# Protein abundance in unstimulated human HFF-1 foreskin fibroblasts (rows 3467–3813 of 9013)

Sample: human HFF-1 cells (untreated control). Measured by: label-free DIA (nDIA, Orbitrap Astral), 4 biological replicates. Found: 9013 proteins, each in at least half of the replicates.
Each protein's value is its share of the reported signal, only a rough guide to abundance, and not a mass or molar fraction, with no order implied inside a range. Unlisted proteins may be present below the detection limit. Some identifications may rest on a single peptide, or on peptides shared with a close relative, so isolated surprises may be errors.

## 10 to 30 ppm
• AAAS Aladin
• AARS2 Alanine--tRNA ligase, mitochondrial
• ABCB10 ATP-binding cassette sub-family B member 10, mitochondrial
• ABR Active breakpoint cluster region-related protein
• ACAD11 Acyl-CoA dehydrogenase family member 11
• ACADSB Short/branched chain specific acyl-CoA dehydrogenase, mitochondrial
• ADAM9 Disintegrin and metalloproteinase domain-containing protein 9
• ADGRE5 Adhesion G protein-coupled receptor E5
• ADPGK ADP-dependent glucokinase
• AFDN Afadin
• AFG2A ATPase family gene 2 protein homolog A
• ALG8 Dolichyl pyrophosphate Glc1Man9GlcNAc2 alpha-1,3-glucosyltransferase
• AMPH Amphiphysin
• ANK2 Ankyrin-2
• ANKRD13A Ankyrin repeat domain-containing protein 13A
• APOOL MICOS complex subunit MIC27
• ARFGEF2 Brefeldin A-inhibited guanine nucleotide-exchange protein 2
• ARHGAP35 Rho GTPase-activating protein 35
• ARHGAP5 Rho GTPase-activating protein 5
• ARHGEF6 Rho guanine nucleotide exchange factor 6
• ARIH1 E3 ubiquitin-protein ligase ARIH1
• ARL5B ADP-ribosylation factor-like protein 5B
• ARMC9 LisH domain-containing protein ARMC9
• ARRB1 Beta-arrestin-1
• ASCC1 Activating signal cointegrator 1 complex subunit 1
• ASPSCR1 Tether containing UBX domain for GLUT4
• ATF1 Cyclic AMP-dependent transcription factor ATF-1
• ATG16L1 Autophagy-related protein 16-1
• ATM Serine-protein kinase ATM
• ATP6V1D V-type proton ATPase subunit D
• ATXN3 Ataxin-3
• AUP1 Lipid droplet-regulating VLDL assembly factor AUP1
• AXL Tyrosine-protein kinase receptor UFO
• BABAM1 BRISC and BRCA1-A complex member 1
• BCCIP BRCA2 and CDKN1A-interacting protein
• BICD2 Protein bicaudal D homolog 2
• BST1 ADP-ribosyl cyclase/cyclic ADP-ribose hydrolase 2
• C1orf122 Uncharacterized protein C1orf122
• C1S Complement C1s subcomponent
• CAB39L Calcium-binding protein 39-like
• CAMK1 Calcium/calmodulin-dependent protein kinase type 1
• CAND2 Cullin-associated NEDD8-dissociated protein 2
• CARMIL1 F-actin-uncapping protein LRRC16A
• CASP1 Caspase-1
• CASTOR2 Cytosolic arginine sensor for mTORC1 subunit 2
• CAV2 Caveolin-2
• CBL E3 ubiquitin-protein ligase CBL
• CC2D1A Coiled-coil and C2 domain-containing protein 1A
• CC2D1B Coiled-coil and C2 domain-containing protein 1B
• CCDC25 Coiled-coil domain-containing protein 25
• CCDC51 Mitochondrial potassium channel
• CDC40 Pre-mRNA-processing factor 17
• CDC42EP2 Cdc42 effector protein 2
• CEBPZ CCAAT/enhancer-binding protein zeta
• CEMIP2 Cell surface hyaluronidase CEMIP2
• CERT1 Ceramide transfer protein
• CHID1 Chitinase domain-containing protein 1
• CHMP6 Charged multivesicular body protein 6
• CNPY4 Protein canopy homolog 4
• COG2 Conserved oligomeric Golgi complex subunit 2
• COMMD2 COMM domain-containing protein 2
• COMMD8 COMM domain-containing protein 8
• COX7A1 Cytochrome c oxidase subunit 7A1, mitochondrial
• CPQ Carboxypeptidase Q
• CPT2 Carnitine O-palmitoyltransferase 2, mitochondrial
• CRELD2 Protein disulfide isomerase CRELD2
• CTIF CBP80/20-dependent translation initiation factor
• CUX1 Homeobox protein cut-like 1
• CWC22 Pre-mRNA-splicing factor CWC22 homolog
• CYBC1 Cytochrome b-245 chaperone 1
• CYRIA CYFIP-related Rac1 interactor A
• DCAF8 DDB1- and CUL4-associated factor 8
• DDX24 ATP-dependent RNA helicase DDX24
• DDX47 Probable ATP-dependent RNA helicase DDX47
• DDX60 Probable ATP-dependent RNA helicase DDX60
• DENND10P1 Putative DENN domain-containing protein 10 B
• DERL2 Derlin-2
• DERPC Decreased expression in renal and prostate cancer protein
• DHX36 ATP-dependent DNA/RNA helicase DHX36
• DHX38 Pre-mRNA-splicing factor ATP-dependent RNA helicase PRP16
• DHX8 ATP-dependent RNA helicase DHX8
• DIAPH2 Protein diaphanous homolog 2
• DIDO1 Death-inducer obliterator 1
• DNM1 Dynamin-1
• DOLPP1 Dolichyldiphosphatase 1
• DPH5 Diphthine methyl ester synthase
• DTX3L E3 ubiquitin-protein ligase DTX3L
• ECM1 Extracellular matrix protein 1
• EGLN1 Egl nine homolog 1
• ELP5 Elongator complex protein 5
• EPB41 Protein 4.1
• ERGIC3 Endoplasmic reticulum-Golgi intermediate compartment protein 3
• EXOC6 Exocyst complex component 6
• EXOSC10 Exosome complex component 10
• EXOSC2 Exosome complex component RRP4
• EXOSC6 Exosome complex component MTR3
• EXOSC8 Exosome complex component RRP43
• FAM91A1 Protein FAM91A1
• FAS Tumor necrosis factor receptor superfamily member 6
• FAT1 Protocadherin Fat 1
• FBXL18 F-box/LRR-repeat protein 18
• FCHO2 F-BAR domain only protein 2
• FDFT1 Squalene synthase
• FECH Ferrochelatase, mitochondrial
• FEZ2 Fasciculation and elongation protein zeta-2
• FMN2 Formin-2
• FNBP1 Formin-binding protein 1
• FNTB Protein farnesyltransferase subunit beta
• FOCAD Focadhesin
• FRMD6 FERM domain-containing protein 6
• FTO Alpha-ketoglutarate-dependent dioxygenase FTO
• FZD7 Frizzled-7
• GALE UDP-glucose 4-epimerase
• GBP2 Guanylate-binding protein 2
• GDF15 Growth/differentiation factor 15
• GJA1 Gap junction alpha-1 protein
• GNPDA2 Glucosamine-6-phosphate deaminase 2
• GPKOW G-patch domain and KOW motifs-containing protein
• GSK3A Glycogen synthase kinase-3 alpha
• GTF2A2 Transcription initiation factor IIA subunit 2
• GTPBP1 GTP-binding protein 1
• GUSB Beta-glucuronidase
• HDAC6 Protein deacetylase HDAC6
• HDHD2 Haloacid dehalogenase-like hydrolase domain-containing protein 2
• HIP1 Huntingtin-interacting protein 1
• HOMER3 Homer protein homolog 3
• HSF1 Heat shock factor protein 1
• HTATSF1 17S U2 SnRNP complex component HTATSF1
• IFI35 Interferon-induced 35 kDa protein
• IFIT2 Interferon-induced protein with tetratricopeptide repeats 2
• IGFBP4 Insulin-like growth factor-binding protein 4
• IKBKB Inhibitor of nuclear factor kappa-B kinase subunit beta
• IMPACT Protein IMPACT
• INTS13 Integrator complex subunit 13
• IPO8 Importin-8
• IQCA1 Dynein regulatory complex protein 11
• ISCU Iron-sulfur cluster assembly enzyme ISCU
• ISY1 Pre-mRNA-splicing factor ISY1 homolog
• ITGA7 Integrin alpha-7
• JUND Transcription factor JunD
• KDM1A Lysine-specific histone demethylase 1A
• KDM2A Lysine-specific demethylase 2A
• KIDINS220 Kinase D-interacting substrate of 220 kDa
• KIFBP KIF-binding protein
• LARS2 Leucine--tRNA ligase, mitochondrial
• LAS1L Ribosomal biogenesis protein LAS1L
• LDHAL6B L-lactate dehydrogenase A-like 6B
• LIG3 DNA ligase 3
• LITAF Lipopolysaccharide-induced tumor necrosis factor-alpha factor
• LMAN2L VIP36-like protein
• LMBR1 Limb region 1 protein homolog
• LOXL1 Lysyl oxidase homolog 1
• LRBA Lipopolysaccharide-responsive and beige-like anchor protein
• LSM5 U6 snRNA-associated Sm-like protein LSm5
• LTBP1 Latent-transforming growth factor beta-binding protein 1
• LYPLAL1 Lysophospholipase-like protein 1
• MANBA Beta-mannosidase
• MAPKAPK2 MAP kinase-activated protein kinase 2
• MB21D2 Nucleotidyltransferase MB21D2
• MBD2 Methyl-CpG-binding domain protein 2
• MICU1 Calcium uptake protein 1, mitochondrial
• MID1 E3 ubiquitin-protein ligase Midline-1
• MIPEP Mitochondrial intermediate peptidase
• MORF4L2 Mortality factor 4-like protein 2
• MPI Mannose-6-phosphate isomerase
• MRPL10 Large ribosomal subunit protein uL10m
• MRPL16 Large ribosomal subunit protein uL16m
• MRPL20 Large ribosomal subunit protein bL20m
• MRPL27 Large ribosomal subunit protein bL27m
• MRPL40 Large ribosomal subunit protein mL40
• MRPL50 Large ribosomal subunit protein mL50
• MRPL53 Large ribosomal subunit protein mL53
• MRPS25 Small ribosomal subunit protein mS25
• MRPS28 Small ribosomal subunit protein bS1m
• MYO1D Unconventional myosin-Id
• NAA40 N-alpha-acetyltransferase 40
• NADSYN1 Glutamine-dependent NAD(+) synthetase
• NAGA Alpha-N-acetylgalactosaminidase
• NAT1 Arylamine N-acetyltransferase 1
• NAXD ATP-dependent (S)-NAD(P)H-hydrate dehydratase
• NDUFA7 NADH dehydrogenase [ubiquinone] 1 alpha subcomplex subunit 7
• NDUFAF4 NADH dehydrogenase [ubiquinone] 1 alpha subcomplex assembly factor 4
• NHERF2 Na(+)/H(+) exchange regulatory cofactor NHE-RF2
• NIFK MKI67 FHA domain-interacting nucleolar phosphoprotein
• NIP7 60S ribosome subunit biogenesis protein NIP7 homolog
• NOC4L Nucleolar complex protein 4 homolog
• NPC1 NPC intracellular cholesterol transporter 1
• NPEPL1 Probable aminopeptidase NPEPL1
• NQO2 Ribosyldihydronicotinamide dehydrogenase [quinone]
• NR2F2 COUP transcription factor 2
• NR3C1 Glucocorticoid receptor
• NT5DC1 5'-nucleotidase domain-containing protein 1
• NUB1 NEDD8 ultimate buster 1
• NUBP2 Cytosolic Fe-S cluster assembly factor NUBP2
• NUP160 Nuclear pore complex protein Nup160
• NUP37 Nucleoporin Nup37
• NUP43 Nucleoporin Nup43
• NUP50 Nuclear pore complex protein Nup50
• ODAD3 Outer dynein arm-docking complex subunit 3
• OSBPL10 Oxysterol-binding protein-related protein 10
• PARD3 Partitioning defective 3 homolog
• PARP9 Protein mono-ADP-ribosyltransferase PARP9
• PC Pyruvate carboxylase, mitochondrial
• PCDH11X Protocadherin-11 X-linked
• PCDHB8 Protocadherin beta-8
• PCM1 Pericentriolar material 1 protein
• PDHX Pyruvate dehydrogenase protein X component, mitochondrial
• PEAK1 Inactive tyrosine-protein kinase PEAK1
• PGGT1B Geranylgeranyl transferase type-1 subunit beta
• PIP4K2A Phosphatidylinositol 5-phosphate 4-kinase type-2 alpha
• PIR Pirin
• PITHD1 PITH domain-containing protein 1
• PLCD3 1-phosphatidylinositol 4,5-bisphosphate phosphodiesterase delta-3
• PLGRKT Plasminogen receptor (KT)
• PLXNA1 Plexin-A1
• PNMA3 Paraneoplastic antigen Ma3
• POGZ Pogo transposable element with ZNF domain
• POLG2 DNA polymerase subunit gamma-2
• POLR2I DNA-directed RNA polymerase II subunit RPB9
• POLR3E DNA-directed RNA polymerase III subunit RPC5
• PPFIA1 Liprin-alpha-1
• PPFIBP2 Liprin-beta-2
• PPHLN1 Periphilin-1
• PPIF Peptidyl-prolyl cis-trans isomerase F, mitochondrial
• PPP1R21 Protein phosphatase 1 regulatory subunit 21
• PPP2R2D Serine/threonine-protein phosphatase 2A 55 kDa regulatory subunit B delta isoform
• PPP2R5A Serine/threonine-protein phosphatase 2A 56 kDa regulatory subunit alpha isoform
• PRKG1 cGMP-dependent protein kinase 1
• PRRX2 Paired mesoderm homeobox protein 2
• PSMB10 Proteasome subunit beta type-10
• PSMG3 Proteasome assembly chaperone 3
• PTBP3 Polypyrimidine tract-binding protein 3
• PTGR3 Prostaglandin reductase 3
• PTPN9 Tyrosine-protein phosphatase non-receptor type 9
• PTPRK Receptor-type tyrosine-protein phosphatase kappa
• PUM3 Pumilio homolog 3
• PWP1 Periodic tryptophan protein 1 homolog
• QPCTL Glutaminyl-peptide cyclotransferase-like protein
• RAB19 Ras-related protein Rab-19
• RABGEF1 Rab5 GDP/GTP exchange factor
• RAD21 Double-strand-break repair protein rad21 homolog
• RALGPS2 Ras-specific guanine nucleotide-releasing factor RalGPS2
• RAPH1 Ras-associated and pleckstrin homology domains-containing protein 1
• RBCK1 RanBP-type and C3HC4-type zinc finger-containing protein 1
• RBM27 RNA-binding protein 27
• RBM4 RNA-binding protein 4
• REEP3 Receptor expression-enhancing protein 3
• RFC3 Replication factor C subunit 3
• RFC5 Replication factor C subunit 5
• RGS10 Regulator of G-protein signaling 10
• RMDN2 Regulator of microtubule dynamics protein 2
• RNF114 E3 ubiquitin-protein ligase RNF114
• RNF40 E3 ubiquitin-protein ligase BRE1B
• RPTOR Regulatory-associated protein of mTOR
• RSF1 Remodeling and spacing factor 1
• RUFY2 RUN and FYVE domain-containing protein 2
• SAP130 Histone deacetylase complex subunit SAP130
• SARS2 Serine--tRNA ligase, mitochondrial
• SCAF4 SR-related and CTD-associated factor 4
• SCD5 Stearoyl-CoA desaturase 5
• SEC14L2 SEC14-like protein 2
• SEC22A Vesicle-trafficking protein SEC22a
• SETD3 Actin-histidine N-methyltransferase
• SHMT1 Serine hydroxymethyltransferase, cytosolic
• SHROOM2 Protein Shroom2
• SHROOM3 Protein Shroom3
• SIL1 Nucleotide exchange factor SIL1
• SLC25A36 Solute carrier family 25 member 36
• SLC29A1 Equilibrative nucleoside transporter 1
• SLC39A7 Zinc transporter SLC39A7
• SLC7A1 High affinity cationic amino acid transporter 1
• SMAP1 Stromal membrane-associated protein 1
• SMARCE1 SWI/SNF-related matrix-associated actin-dependent regulator of chromatin subfamily E member 1
• SMPD4 Sphingomyelin phosphodiesterase 4
• SMPDL3A Cyclic GMP-AMP phosphodiesterase SMPDL3A
• SNX15 Sorting nexin-15
• SNX7 Sorting nexin-7
• SOS1 Son of sevenless homolog 1
• SPECC1L Cytospin-A
• SPRYD7 SPRY domain-containing protein 7
• SRGAP2 SLIT-ROBO Rho GTPase-activating protein 2
• STAMBP STAM-binding protein
• STAU2 Double-stranded RNA-binding protein Staufen homolog 2
• STBD1 Starch-binding domain-containing protein 1
• STK17A Serine/threonine-protein kinase 17A
• STRN4 Striatin-4
• STXBP5 Syntaxin-binding protein 5
• SUGP2 SURP and G-patch domain-containing protein 2
• SUN1 SUN domain-containing protein 1
• SUPT6H Transcription elongation factor SPT6
• SURF1 Surfeit locus protein 1
• SYMPK Symplekin
• SYNJ2BP Synaptojanin-2-binding protein
• TBC1D23 TBC1 domain family member 23
• TBL3 Transducin beta-like protein 3
• TCAF1 TRPM8 channel-associated factor 1
• TFB1M Dimethyladenosine transferase 1, mitochondrial
• TGFBI Transforming growth factor-beta-induced protein ig-h3
• THG1L Probable tRNA(His) guanylyltransferase
• THYN1 Thymocyte nuclear protein 1
• TK2 Thymidine kinase 2, mitochondrial
• TLE1 Transducin-like enhancer protein 1
• TMEM14C Transmembrane protein 14C
• TMEM192 Transmembrane protein 192
• TNFRSF10B Tumor necrosis factor receptor superfamily member 10B
• TOMM20 Mitochondrial import receptor subunit TOM20 homolog
• TOR1A Torsin-1A
• TOR4A Torsin-4A
• TRADD Tumor necrosis factor receptor type 1-associated DEATH domain protein
• TRAF2 TNF receptor-associated factor 2
• TRAFD1 TRAF-type zinc finger domain-containing protein 1
• TRIM32 E3 ubiquitin-protein ligase TRIM32
• TRIM4 E3 ubiquitin-protein ligase TRIM4
• TRMT112 Multifunctional methyltransferase subunit TRM112-like protein
• TRNT1 CCA tRNA nucleotidyltransferase 1, mitochondrial
• TRPM4 Transient receptor potential cation channel subfamily M member 4
• TSPAN9 Tetraspanin-9
• UBE2G2 Ubiquitin-conjugating enzyme E2 G2
• UBE2J1 Ubiquitin-conjugating enzyme E2 J1
• UBE4B Ubiquitin conjugation factor E4 B
• UQCRFS1 Cytochrome b-c1 complex subunit Rieske, mitochondrial
• USP11 Ubiquitin carboxyl-terminal hydrolase 11
• UTP3 Something about silencing protein 10
• VAMP4 Vesicle-associated membrane protein 4
• VPS25 Vacuolar protein-sorting-associated protein 25
• VPS28 Vacuolar protein sorting-associated protein 28 homolog
• VPS33A Vacuolar protein sorting-associated protein 33A
• VPS36 Vacuolar protein-sorting-associated protein 36
• VPS37A Vacuolar protein sorting-associated protein 37A
• VPS51 Vacuolar protein sorting-associated protein 51 homolog
• VRK1 Serine/threonine-protein kinase VRK1
• VWA8 von Willebrand factor A domain-containing protein 8
• WAC WW domain-containing adapter protein with coiled-coil
• WDR45B WD repeat domain phosphoinositide-interacting protein 3
• WDR6 tRNA (34-2'-O)-methyltransferase regulator WDR6
• WDR82 WD repeat-containing protein 82
• WNK1 Serine/threonine-protein kinase WNK1
• WTAP Pre-mRNA-splicing regulator WTAP
• XPC DNA repair protein complementing XP-C cells
• YARS2 Tyrosine--tRNA ligase, mitochondrial
• YME1L1 ATP-dependent zinc metalloprotease YME1L1
• ZC3H7A Zinc finger CCCH domain-containing protein 7A
• ZFP91 E3 ubiquitin-protein ligase ZFP91
• ZFYVE19 Abscission/NoCut checkpoint regulator
• ZNF787 Zinc finger protein 787
• ZNRD2 Protein ZNRD2
• ZRANB2 Zinc finger Ran-binding domain-containing protein 2